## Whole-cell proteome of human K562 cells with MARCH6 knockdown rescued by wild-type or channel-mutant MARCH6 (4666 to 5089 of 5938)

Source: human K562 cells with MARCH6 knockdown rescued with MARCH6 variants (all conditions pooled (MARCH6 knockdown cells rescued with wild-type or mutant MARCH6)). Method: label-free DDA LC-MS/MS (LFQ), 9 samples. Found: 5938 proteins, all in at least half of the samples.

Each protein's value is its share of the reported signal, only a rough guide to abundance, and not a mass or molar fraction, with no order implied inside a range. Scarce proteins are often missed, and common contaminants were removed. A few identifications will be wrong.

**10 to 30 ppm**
- AAMDC – Mth938 domain-containing protein
- ABHD12 – Lysophosphatidylserine lipase ABHD12
- ACBD5 – Acyl-CoA-binding domain-containing protein 5
- ACOT8 – Acyl-coenzyme A thioesterase 8
- ACP2 – Lysosomal acid phosphatase
- ACTBL2 – Beta-actin-like protein 2
- ADA – Adenosine deaminase
- ADAT2 – tRNA-specific adenosine deaminase 2
- AGO3 – Protein argonaute-3
- ALG9 – Alpha-1,2-mannosyltransferase ALG9
- ANGEL2 – Protein angel homolog 2
- ANKRD46 – Ankyrin repeat domain-containing protein 46
- ANO6 – Anoctamin-6
- APLP2 – Amyloid beta precursor like protein 2
- APOL2 – Apolipoprotein L2
- APPL1 – DCC-interacting protein 13-alpha
- ARFGEF2 – Brefeldin A-inhibited guanine nucleotide-exchange protein 2
- ARID1B – AT-rich interactive domain-containing protein 1B
- ARID4B – AT-rich interactive domain-containing protein 4B
- ARL4A – ADP-ribosylation factor-like protein 4A
- ASDURF – ASNSD1 upstream open reading frame protein
- ASRGL1 – Isoaspartyl peptidase/L-asparaginase
- ATF2 – Cyclic AMP-dependent transcription factor ATF-2
- ATG13 – Autophagy-related protein 13
- ATG16L1 – Autophagy-related protein 16-1
- ATG9A – Autophagy-related protein 9A
- ATP11B – Phospholipid-transporting ATPase IF
- ATP11C – Phospholipid-transporting ATPase IG
- BAG1 – BAG family molecular chaperone regulator 1
- BBC3 – Bcl-2-binding component 3, isoforms 1/2
- BET1L – BET1-like protein
- BPHL – Serine hydrolase BPHL
- BRAF – Serine/threonine-protein kinase B-raf
- BRD3 – Bromodomain-containing protein 3
- BRMS1 – Breast cancer metastasis-suppressor 1
- BRPF1 – Peregrin
- BUD13 – BUD13 homolog
- C2CD5 – C2 domain-containing protein 5
- C3orf38 – Uncharacterized protein C3orf38
- CAAP1 – Caspase activity and apoptosis inhibitor 1
- CACTIN – Splicing factor Cactin
- CARNMT1 – Carnosine N-methyltransferase
- CBX2 – Chromobox protein homolog 2
- CCDC85C – Coiled-coil domain-containing protein 85C
- CCDC97 – Coiled-coil domain-containing protein 97
- CCNL1 – Cyclin-L1
- CD55 – Complement decay-accelerating factor
- CDC42BPB – Serine/threonine-protein kinase MRCK beta
- CDC7 – Cell division cycle 7-related protein kinase
- CDK13 – Cyclin-dependent kinase 13
- CDK5RAP2 – CDK5 regulatory subunit-associated protein 2
- CDKN2C – Cyclin-dependent kinase 4 inhibitor C
- CDS2 – Phosphatidate cytidylyltransferase 2
- CENPB – Major centromere autoantigen B
- CENPE – Centromere-associated protein E
- CENPK – Centromere protein K
- CENPS – Centromere protein S
- CENPU – Centromere protein U
- CEP97 – Centrosomal protein of 97 kDa
- CFL2 – Cofilin-2
- CHD3 – Chromodomain-helicase-DNA-binding protein 3
- CHD7 – Chromodomain-helicase-DNA-binding protein 7
- CHLSN – Protein cholesin
- CHML – Rab proteins geranylgeranyltransferase component A 2
- CHTF18 – Chromosome transmission fidelity protein 18 homolog
- CISD3 – CDGSH iron-sulfur domain-containing protein 3, mitochondrial
- CIT – Citron Rho-interacting kinase
- CLASRP – CLK4-associating serine/arginine rich protein
- CLSPN – Claspin
- CMPK2 – UMP-CMP kinase 2, mitochondrial
- CNOT4 – CCR4-NOT transcription complex subunit 4
- COG1 – Conserved oligomeric Golgi complex subunit 1
- COG3 – Conserved oligomeric Golgi complex subunit 3
- COG8 – Conserved oligomeric Golgi complex subunit 8
- COMMD6 – COMM domain-containing protein 6
- COMMD7 – COMM domain-containing protein 7
- COQ5 – 2-methoxy-6-polyprenyl-1,4-benzoquinol methylase, mitochondrial
- CORO2A – Coronin-2A
- COX11 – Cytochrome c oxidase assembly protein COX11, mitochondrial
- CRIPT – Cysteine-rich PDZ-binding protein
- CRPPA – D-ribitol-5-phosphate cytidylyltransferase
- CT55 – Cancer/testis antigen 55
- CTDSPL2 – CTD small phosphatase-like protein 2
- CUX1 – Homeobox protein cut-like 1
- CWC25 – Pre-mRNA-splicing factor CWC25 homolog
- CXXC1 – CXXC-type zinc finger protein 1
- DCAF11 – DDB1- and CUL4-associated factor 11
- DDHD2 – Triacylglycerol hydrolase DDHD2
- DECR2 – Peroxisomal 2,4-dienoyl-CoA reductase [(3E)-enoyl-CoA-producing]
- DFFB – DNA fragmentation factor subunit beta
- DHRS13 – Dehydrogenase/reductase SDR family member 13
- DMAC2L – ATP synthase subunit s, mitochondrial
- DMXL1 – DmX-like protein 1
- DROSHA – Ribonuclease 3
- DSG2 – Desmoglein-2
- DTL – Denticleless protein homolog
- DTWD1 – tRNA-uridine aminocarboxypropyltransferase 1
- DTWD2 – tRNA-uridine aminocarboxypropyltransferase 2
- DUSP23 – Dual specificity protein phosphatase 23
- E2F4 – Transcription factor E2F4
- EAF1/EAF2 – ELL-associated factor 1
- EAPP – E2F-associated phosphoprotein
- EDEM3 – ER degradation-enhancing alpha-mannosidase-like protein 3
- EDRF1 – Erythroid differentiation-related factor 1
- EIF4EBP1 – Eukaryotic translation initiation factor 4E-binding protein 1
- EIF4G3 – Eukaryotic translation initiation factor 4 gamma 3
- ELF2 – ETS-related transcription factor Elf-2
- ENGASE – Cytosolic endo-beta-N-acetylglucosaminidase
- ERCC1 – DNA excision repair protein ERCC-1
- ERGIC3 – Endoplasmic reticulum-Golgi intermediate compartment protein 3
- ERLEC1 – Endoplasmic reticulum lectin 1
- FAM117A – Protein FAM117A
- FAM133B/FAM133A – Protein FAM133B
- FAM234A – Protein FAM234A
- FAM241B – Protein FAM241B
- FAM76B – Protein FAM76B
- FASTKD3 – FAST kinase domain-containing protein 3, mitochondrial
- FBXL18 – F-box/LRR-repeat protein 18
- FBXL20 – F-box/LRR-repeat protein 20
- FHL2 – Four and a half LIM domains protein 2
- FIBP – Acidic fibroblast growth factor intracellular-binding protein
- FIGNL1 – Fidgetin-like protein 1
- FIRRM – FIGNL1-interacting regulator of recombination and mitosis
- FLCN – Folliculin
- FLYWCH2 – FLYWCH family member 2
- FMNL1 – Formin-like protein 1
- FMR1 – Fragile X messenger ribonucleoprotein 1
- FPGS – Folylpolyglutamate synthase, mitochondrial
- FPGT – Fucose-1-phosphate guanylyltransferase
- FRRS1 – Ferric-chelate reductase 1
- GAB2 – GRB2-associated-binding protein 2
- GCHFR – GTP cyclohydrolase 1 feedback regulatory protein
- GDAP2 – Ganglioside-induced differentiation-associated protein 2
- GDF15 – Growth/differentiation factor 15
- GFI1B – Zinc finger protein Gfi-1b
- GLA – Alpha-galactosidase A
- GNPDA2 – Glucosamine-6-phosphate deaminase 2
- GPAT4 – Glycerol-3-phosphate acyltransferase 4
- GPR89A/GPR89B – Golgi pH regulator A
- GSTCD – Glutathione S-transferase C-terminal domain-containing protein
- GSTM3 – Glutathione S-transferase Mu 3
- HAUS6 – HAUS augmin-like complex subunit 6
- HDHD3 – Haloacid dehalogenase-like hydrolase domain-containing protein 3
- HELZ – Probable helicase with zinc finger domain
- HEMK2 – Methyltransferase HEMK2
- HEPH – Hephaestin
- HHEX – Hematopoietically-expressed homeobox protein HHEX
- HOMER1 – Homer protein homolog 1
- HS1BP3 – HCLS1-binding protein 3
- HSD17B8 – (3R)-3-hydroxyacyl-CoA dehydrogenase
- ICMT – Protein-S-isoprenylcysteine O-methyltransferase
- IFRD2 – Interferon-related developmental regulator 2
- IGSF3 – Immunoglobulin superfamily member 3
- IKBKB – Inhibitor of nuclear factor kappa-B kinase subunit beta
- INO80 – Chromatin-remodeling ATPase INO80
- INTS15 – Integrator complex subunit 15
- INTS8 – Integrator complex subunit 8
- IQGAP3 – Ras GTPase-activating-like protein IQGAP3
- ISCA1 – Iron-sulfur cluster assembly 1 homolog, mitochondrial
- ISCA2 – Iron-sulfur cluster assembly 2 homolog, mitochondrial
- ITFG2 – KICSTOR complex protein ITFG2
- ITPKA – Inositol-trisphosphate 3-kinase A
- ITSN2 – Intersectin-2
- JMJD4 – 2-oxoglutarate and iron-dependent oxygenase JMJD4
- KANSL1 – KAT8 regulatory NSL complex subunit 1
- KAT8 – Histone acetyltransferase KAT8
- KDM2B – Lysine-specific demethylase 2B
- KDSR – 3-ketodihydrosphingosine reductase
- KEL – Kell blood group glycoprotein
- KIF13A – Kinesin-like protein KIF13A
- KIF16B – Kinesin-like protein KIF16B
- KLC4 – Kinesin light chain 4
- KLF1 – Krueppel-like factor 1
- KLF16 – Krueppel-like factor 16
- KMT5A – N-lysine methyltransferase KMT5A
- KSR1 – Kinase suppressor of Ras 1
- LIN9 – Protein lin-9 homolog
- LPCAT1 – Lysophosphatidylcholine acyltransferase 1
- LRCH4 – Leucine-rich repeat and calponin homology domain-containing protein 4
- LYRM2 – LYR motif-containing protein 2
- LYSMD2 – LysM and putative peptidoglycan-binding domain-containing protein 2
- MAD2L2 – Mitotic spindle assembly checkpoint protein MAD2B
- MAN2A1 – Alpha-mannosidase 2
- MAP7 – Ensconsin
- MAP7D3 – MAP7 domain-containing protein 3
- MARS2 – Methionine--tRNA ligase, mitochondrial
- MAX – Protein max
- MBD2 – Methyl-CpG-binding domain protein 2
- MCRS1 – Microspherule protein 1
- MED19 – Mediator of RNA polymerase II transcription subunit 19
- MED30 – Mediator of RNA polymerase II transcription subunit 30
- MED31 – Mediator of RNA polymerase II transcription subunit 31
- MED7 – Mediator of RNA polymerase II transcription subunit 7
- METTL26 – Methyltransferase-like 26
- MFN1 – Mitofusin-1
- MICAL2 – [F-actin]-monooxygenase MICAL2
- MICAL3 – [F-actin]-monooxygenase MICAL3
- MIDEAS – Mitotic deacetylase-associated SANT domain protein
- MIF4GD – MIF4G domain-containing protein
- MKNK1 – MAP kinase-interacting serine/threonine-protein kinase 1
- MMS22L – Protein MMS22-like
- MOB2 – MOB kinase activator 2
- MOCS3 – Adenylyltransferase and sulfurtransferase MOCS3
- MON1B – Vacuolar fusion protein MON1 homolog B
- MOSPD2 – Motile sperm domain-containing protein 2
- MT-CO1 – Cytochrome c oxidase subunit 1
- MTCL2 – Microtubule cross-linking factor 2
- MTF2 – Metal-response element-binding transcription factor 2
- MTFR2 – Mitochondrial fission regulator 2
- MTMR1 – Phosphatidylinositol-3-phosphate phosphatase MTMR1
- MTMR12 – Myotubularin-related protein 12
- MTMR14 – Phosphatidylinositol-3,5-bisphosphate 3-phosphatase MTMR14
- MTNAP1 – Mitochondrial nucleoid-associated protein 1
- MYO19 – Unconventional myosin-XIX
- NADSYN1 – Glutamine-dependent NAD(+) synthetase
- NAP1L5 – Nucleosome assembly protein 1-like 5
- NBEAL2 – Neurobeachin-like protein 2
- NCAPH2 – Condensin-2 complex subunit H2
- NCKIPSD – NCK-interacting protein with SH3 domain
- NCOA1 – Nuclear receptor coactivator 1
- NCOA6 – Nuclear receptor coactivator 6
- NCOA7 – Nuclear receptor coactivator 7
- NCS1 – Neuronal calcium sensor 1
- NDOR1 – NADPH-dependent diflavin oxidoreductase 1
- NDUFAF1 – Complex I intermediate-associated protein 30, mitochondrial
- NDUFAF6 – NADH dehydrogenase (ubiquinone) complex I, assembly factor 6
- NDUFC1 – NADH dehydrogenase [ubiquinone] 1 subunit C1, mitochondrial
- NEMP1 – Nuclear envelope integral membrane protein 1
- NEU1 – Sialidase-1
- NFX1 – Transcriptional repressor NF-X1
- NISCH – Nischarin
- NKTR – NK-tumor recognition protein
- NME3 – Nucleoside diphosphate kinase 3
- NME6 – Nucleoside diphosphate kinase 6
- NMI – N-myc-interactor
- NOCT – Nocturnin
- NOL12 – Nucleolar protein 12
- NOSTRIN – Nostrin
- NR2C2 – Nuclear receptor subfamily 2 group C member 2
- NRBF2 – Nuclear receptor-binding factor 2
- NTHL1 – Endonuclease III-like protein 1
- OBSL1 – Obscurin-like protein 1
- OGFOD2 – 2-oxoglutarate and iron-dependent oxygenase domain-containing protein 2
- OPA3 – Optic atrophy 3 protein
- OTUD5 – OTU domain-containing protein 5
- OTUD7B – OTU domain-containing protein 7B
- OXR1 – Oxidation resistance protein 1
- PAAT – ATPase PAAT
- PACSIN3 – Protein kinase C and casein kinase substrate in neurons protein 3
- PANX1 – Pannexin-1
- PARL – Presenilin-associated rhomboid-like protein, mitochondrial
- PARP2 – Poly [ADP-ribose] polymerase 2
- PCTP – Phosphatidylcholine transfer protein
- PDE4DIP – Myomegalin
- PDK1 – [Pyruvate dehydrogenase (acetyl-transferring)] kinase isozyme 1, mitochondrial
- PDPK1/PDPK2P – 3-phosphoinositide-dependent protein kinase 1
- PDPR – Pyruvate dehydrogenase phosphatase regulatory subunit, mitochondrial
- PEX1 – Peroxisomal ATPase PEX1
- PEX7 – Peroxisomal targeting signal 2 receptor
- PFKFB3 – 6-phosphofructo-2-kinase/fructose-2,6-bisphosphatase 3
- PHF19 – PHD finger protein 19
- PHKA2 – Phosphorylase b kinase regulatory subunit alpha, liver isoform
- PIGA – Phosphatidylinositol N-acetylglucosaminyltransferase subunit A
- PIK3C2A – Phosphatidylinositol 4-phosphate 3-kinase C2 domain-containing subunit alpha
- PIK3R1 – Phosphatidylinositol 3-kinase regulatory subunit alpha
- PLCG2 – 1-phosphatidylinositol 4,5-bisphosphate phosphodiesterase gamma-2
- PLD1 – Phospholipase D1
- PMS2 – Mismatch repair endonuclease PMS2
- PNPLA2 – Patatin-like phospholipase domain-containing protein 2
- POLR3F – DNA-directed RNA polymerase III subunit RPC6
- POT1 – Protection of telomeres protein 1
- PPCDC – Phosphopantothenoylcysteine decarboxylase
- PPP3CA – Protein phosphatase 3 catalytic subunit alpha
- PPP3CC – Serine/threonine-protein phosphatase 2B catalytic subunit gamma isoform
- PRKAR1B – cAMP-dependent protein kinase type I-beta regulatory subunit
- PRKD2 – Serine/threonine-protein kinase D2
- PRPF18 – Pre-mRNA-splicing factor 18
- PSMC3IP – Homologous-pairing protein 2 homolog
- PSRC1 – Proline/serine-rich coiled-coil protein 1
- PUS3 – tRNA pseudouridine(38/39) synthase
- PYROXD1 – Pyridine nucleotide-disulfide oxidoreductase domain-containing protein 1
- QSER1 – Glutamine and serine-rich protein 1
- QTRT2 – Queuine tRNA-ribosyltransferase accessory subunit 2
- RABEP1 – Rab GTPase-binding effector protein 1
- RAPGEF6 – Rap guanine nucleotide exchange factor 6
- RASA2 – Ras GTPase-activating protein 2
- RBM4B – RNA-binding protein 4B
- RBP5 – Retinol-binding protein 5
- RCOR3 – REST corepressor 3
- RFT1 – Man(5)GlcNAc(2)-PP-dolichol translocation protein RFT1
- RHOT1 – Mitochondrial Rho GTPase 1
- RICTOR – Rapamycin-insensitive companion of mTOR
- RMI2 – RecQ-mediated genome instability protein 2
- RMND1 – Required for meiotic nuclear division protein 1 homolog
- RNASEL – 2-5A-dependent ribonuclease
- RPAP2 – Putative RNA polymerase II subunit B1 CTD phosphatase RPAP2
- RPUSD3 – Mitochondrial mRNA pseudouridine synthase RPUSD3
- RSPRY1 – RING finger and SPRY domain-containing protein 1
- SAGE1 – Sarcoma antigen 1
- SAMD1 – Sterile alpha motif domain-containing protein 1
- SCIN – Scinderin
- SCPEP1 – Retinoid-inducible serine carboxypeptidase
- SCYL3 – Protein-associating with the carboxyl-terminal domain of ezrin
- SETD1A – Histone-lysine N-methyltransferase SETD1A
- SH3BGR – SH3 domain-binding glutamic acid-rich protein
- SHKBP1 – SH3KBP1-binding protein 1
- SIPA1 – Signal-induced proliferation-associated protein 1
- SIRT2 – NAD-dependent protein deacetylase sirtuin-2
- SIRT6 – NAD-dependent protein deacylase sirtuin-6
- SLC11A2 – Natural resistance-associated macrophage protein 2
- SLC38A9 – Neutral amino acid transporter 9
- SLC39A10 – Zinc transporter ZIP10
- SLC43A1 – Large neutral amino acids transporter small subunit 3
- SLC4A2 – Anion exchange protein 2
- SLMAP – Sarcolemmal membrane-associated protein
- SMARCA2 – SWI/SNF-related matrix-associated actin-dependent regulator of chromatin subfamily A member 2
- SMG8 – Nonsense-mediated mRNA decay factor SMG8
- SMG9 – Nonsense-mediated mRNA decay factor SMG9
- SMYD2 – N-lysine methyltransferase SMYD2
- SNAPC4 – snRNA-activating protein complex subunit 4
- SOS1 – Son of sevenless homolog 1
- SP3 – Transcription factor Sp3
- SPDL1 – Protein Spindly
- SPHK1 – Sphingosine kinase 1
- SPICE1 – Spindle and centriole-associated protein 1
- SRBD1 – S1 RNA-binding domain-containing protein 1
- SRGAP2 – SLIT-ROBO Rho GTPase-activating protein 2
- SRGN – Serglycin
- SSX2IP – Afadin- and alpha-actinin-binding protein
- STARD7 – StAR-related lipid transfer protein 7, mitochondrial
- STXBP4 – Syntaxin-binding protein 4
- SUPT3H – Transcription initiation protein SPT3 homolog
- SUPT7L – STAGA complex 65 subunit gamma
- SURF1 – Surfeit locus protein 1
- SYNRG – Synergin gamma
- TAF1 – Transcription initiation factor TFIID subunit 1
- TAF4 – Transcription initiation factor TFIID subunit 4
- TAF5 – Transcription initiation factor TFIID subunit 5
- TAL1 – T-cell acute lymphocytic leukemia protein 1
- TANGO6 – Transport and Golgi organization protein 6 homolog
- TARBP1 – tRNA (guanosine(18)-2'-O)-methyltransferase TARBP1
- TAX1BP1 – Tax1-binding protein 1
- TBP/TBPL2 – TATA-box-binding protein
- TEC – Tyrosine-protein kinase Tec
- TESC – Calcineurin B homologous protein 3
- TEX30 – Testis-expressed protein 30
- TGOLN2 – Trans-Golgi network integral membrane protein 2
- TGS1 – Trimethylguanosine synthase
- THEMIS2 – Protein THEMIS2
- TIMP1 – Metalloproteinase inhibitor 1
- TIPIN – TIMELESS-interacting protein
- TJAP1 – Tight junction-associated protein 1
- TLK2 – Serine/threonine-protein kinase tousled-like 2
- TMEM106B – Transmembrane protein 106B
- TMEM160 – Transmembrane protein 160
- TMEM161B – Transmembrane protein 161B
- TMEM223 – Transmembrane protein 223
- TMEM50A – Transmembrane protein 50A
- TMEM87A – Transmembrane protein 87A
- TMPPE – Transmembrane protein with metallophosphoesterase domain
- TNFRSF10A – Tumor necrosis factor receptor superfamily member 10A
- TNFRSF8 – Tumor necrosis factor receptor superfamily member 8
- TOM1L1 – TOM1-like protein 1
- TOR3A – Torsin-3A
- TPST2 – Protein-tyrosine sulfotransferase 2
- TRAF4 – TNF receptor-associated factor 4
- TRIM11 – E3 ubiquitin-protein ligase TRIM11
- TRIM21 – E3 ubiquitin-protein ligase TRIM21
- TRIM5 – Tripartite motif-containing protein 5
- TRMT11 – tRNA (guanine(10)-N(2))-methyltransferase TRMT11
- TRUB2 – Pseudouridylate synthase TRUB2, mitochondrial
- TSPAN14 – Tetraspanin-14
- TTC19 – Tetratricopeptide repeat protein 19, mitochondrial
- TTC33 – Tetratricopeptide repeat protein 33
- TTC5 – Tetratricopeptide repeat protein 5
- TUBB1 – Tubulin beta-1 chain
- TUSC3 – Dolichyl-diphosphooligosaccharide--protein glycosyltransferase subunit TUSC3
- TUT7 – Terminal uridylyltransferase 7
- TXNL4B – Thioredoxin-like protein 4B
- TYW3 – tRNA wybutosine-synthesizing protein 3 homolog
- UBAP1 – Ubiquitin-associated protein 1
- UBE2F – NEDD8-conjugating enzyme UBE2F
- UBE2J1 – Ubiquitin-conjugating enzyme E2 J1
- UBE2Q1 – Ubiquitin-conjugating enzyme E2 Q1
- UBN1 – Ubinuclein-1
- UBN2 – Ubinuclein-2
- UBXN8 – UBX domain-containing protein 8
- USP32 – Ubiquitin carboxyl-terminal hydrolase 32
- UXT – Protein UXT
- VPS50 – Syndetin
- VPS53 – Vacuolar protein sorting-associated protein 53 homolog
- VPS72 – Vacuolar protein sorting-associated protein 72 homolog
- VPS8 – Vacuolar protein sorting-associated protein 8 homolog
- WASHC3 – WASH complex subunit 3
- WDR41 – WD repeat-containing protein 41
- WDR59 – GATOR2 complex protein WDR59
- WDR91 – WD repeat-containing protein 91
- WEE1 – Wee1-like protein kinase
- WRAP73 – WD repeat-containing protein WRAP73
- XXYLT1 – Xyloside xylosyltransferase 1
- YAF2 – YY1-associated factor 2
- YEATS4 – YEATS domain-containing protein 4
- YIF1A – Protein YIF1A
- YIPF6 – Protein YIPF6
- YPEL5 – Protein yippee-like 5
- YY1AP1 – YY1-associated protein 1
- ZBTB11 – Zinc finger and BTB domain-containing protein 11
- ZBTB7A – Zinc finger and BTB domain-containing protein 7A
- ZDHHC5 – Palmitoyltransferase ZDHHC5
- ZEB2 – Zinc finger E-box-binding homeobox 2
- ZFAND1 – AN1-type zinc finger protein 1
- ZFAND6 – AN1-type zinc finger protein 6
- ZFYVE16 – Zinc finger FYVE domain-containing protein 16
- ZFYVE19 – Abscission/NoCut checkpoint regulator
- ZNF106 – Zinc finger protein 106
- ZNF277 – Zinc finger protein 277
- ZNF280C – Zinc finger protein 280C
- ZNF318 – Zinc finger protein 318
- ZNF428 – Zinc finger protein 428
- ZNF609 – Zinc finger protein 609
- ZNF800 – Zinc finger protein 800
- ZNF830 – Zinc finger protein 830
- ZNHIT3 – Zinc finger HIT domain-containing protein 3
- ZYG11B – Protein zyg-11 homolog B